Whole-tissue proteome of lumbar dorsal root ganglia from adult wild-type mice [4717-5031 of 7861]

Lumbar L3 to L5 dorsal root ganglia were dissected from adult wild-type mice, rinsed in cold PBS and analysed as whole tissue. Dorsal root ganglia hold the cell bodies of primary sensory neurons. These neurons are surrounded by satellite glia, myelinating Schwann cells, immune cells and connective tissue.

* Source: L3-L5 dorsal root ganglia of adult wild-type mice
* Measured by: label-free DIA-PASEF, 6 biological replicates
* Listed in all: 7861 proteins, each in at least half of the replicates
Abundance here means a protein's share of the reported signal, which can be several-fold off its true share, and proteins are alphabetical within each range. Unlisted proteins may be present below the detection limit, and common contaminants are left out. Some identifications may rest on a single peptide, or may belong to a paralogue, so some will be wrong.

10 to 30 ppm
* A1bg
* A2m
* Abca1
* Abhd3
* Acap2
* Acot8
* Acss1
* Adgrb2
* Afg1l
* Ago1/Ago2
* Agt
* Alg11
* Anapc5
* Ankle2
* Ankrd40
* Anks1a
* Anks1b
* Aplp2
* Arhgap5
* Arl6
* Asah2
* Ash2l
* Atg12
* Atp6ap2
* Atp6v0a2
* Aurkaip1
* Baiap2
* Bcas2
* Bet1
* Bnip3
* C1qb
* Calcoco1
* Camsap3
* Cap2
* Ccdc43
* Ccdc51
* Ccp110
* Cd163
* Cdc27
* Cdkal1
* Cfdp1
* Cherp
* Chn1
* Chp2
* Clcn4
* Clec10a
* Cln8
* Clvs1/Clvs2
* Cmtm4
* Cnot10
* Cnot3
* Cnot7
* Commd4
* Commd9
* Coq7
* Cpne4
* Cpsf4
* Crebbp
* Csnk1g2
* Ctdsp1
* Cutc
* Cxadr
* Cyb561d2
* Cygb
* Dapk3
* Dcaf13
* Dcun1d2
* Dda1
* Ddx20
* Diaph1
* Dicer1
* Dtnb
* Ebf1
* Ebna1bp2
* Edc3
* Edem3
* Efemp2
* Elmod2
* Engase
* Enpp5
* Ensa
* Fbln1
* Fbln2
* Fbxl16
* Frzb
* Gabpa
* Galns
* Gfra2
* Gigyf1
* Glmn
* Glt8d1
* Golm1
* Golph3l
* Gpkow
* Gprc5b
* Grcc10
* Gspt2
* Gtf2a2
* Gtf3c4
* H2-Aa
* H2-Q10
* Haghl
* Hbb-y
* Hddc2
* Hdhd3
* Heatr3
* Herc4
* Hexim1
* Iba57
* Ier3ip1
* Iglon5
* Igsf3
* Insr
* Irf2bp1
* Itch
* Itgam
* Itpk1
* Ivns1abp
* Jmy
* Jph3
* Katnb1
* Kctd9
* Kdelr2
* Keap1
* Khdrbs2
* Klkb1
* Kxd1
* Lactb
* Lama1
* Ldb1
* Ldb2
* Leprotl1
* Lgi4
* Litaf
* Lmbrd1
* Lrrc8d
* Maco1
* Maea
* Maip1
* Mak16
* Man2b1
* Manea
* Marchf6
* Maz
* Mb
* Mdk
* Mea1
* Mfap4
* Mgat2
* Miga1
* Mocs1
* Mrpl3
* Mrpl4
* Mrpl42
* Mrps18a
* Mrps18b
* Mrps25
* Mta3
* Mtmr1
* Mtnd3
* Nab2
* Nadk2
* Ncbp3
* Nck2
* Ncor2
* Ndufaf6
* Nf2
* Npl
* Nrp1
* Ntrk1
* Ntrk3
* Nuak1
* Nubp2
* Nudt16
* Nudt18
* Nup50
* Nup62
* Nxn
* Ogfr
* Orm1
* P2rx4
* Paf1
* Palld
* Pam16
* Papola
* Pcid2
* Pcmtd1
* Pdpn
* Pds5a
* Peak1
* Pex16
* Pggt1b
* Piezo2
* Pikfyve
* Pld2
* Plin4
* Plod1
* Podn
* Pofut2
* Polb
* Ppic
* Pqbp1
* Prorsd1
* Prrc2b
* Pstpip2
* Ptpdc1
* Ptprd/Ptprf
* Qprt
* Qrsl1
* Rab31
* Rab33a/Rab33b
* Rab3b
* Raf1
* Rai14
* Ralbp1
* Ramac
* Rapgef4
* Rassf2
* Rdh5
* Rfc4
* Rftn2
* Rhbdf1
* Rnf213
* Rnf31
* Rpe
* Rps6ka4
* Sec22a
* Sema7a
* Sgpp1
* Sgsm3
* Sh3bp5l
* Sh3d19
* Shc1
* Sidt2
* Sipa1l2
* Slc25a17
* Slc25a32
* Slc35a1
* Slc38a2
* Slc41a3
* Slc49a4
* Slc4a2
* Slc6a15/Slc6a17
* Smap
* Smarcal1
* Smpd1
* Smtn
* Smyd5
* Snap23
* Snupn
* Soat1
* Spag7
* Spice1
* Srp19
* Srxn1
* Stag1/Stag2
* Stag2
* Stim2
* Stk11ip
* Ston1
* Strip1
* Stx17
* Stxbp5l
* Sumf2
* Tanc1
* Tatdn1
* Tbc1d24
* Tbc1d5
* Tbck
* Tbl1x
* Tbl1xr1
* Tdrd7
* Tecpr1
* Thbd
* Thnsl1
* Timm17b
* Timm8a1
* Timp2
* Tmed1
* Tmed8
* Tmem143
* Tmem230
* Tmprss5
* Tnik
* Tsc22d3
* Tspan7
* Ttc27
* Tubgcp2
* Ube3b
* Ulk3
* Usp24
* Usp4
* Usp48
* Ust
* Uvrag
* Uxs1
* Vcan
* Vps8
* Washc3
* Wdfy2
* Wdr24
* Wdr33
* Wls
* Wrn
* Wwox
* Wwp2
* Xpot
* Xrcc6
* Yap1
* Yars2
* Yipf5
* Ythdc2
* Zmym4
* Znf706
* Znf830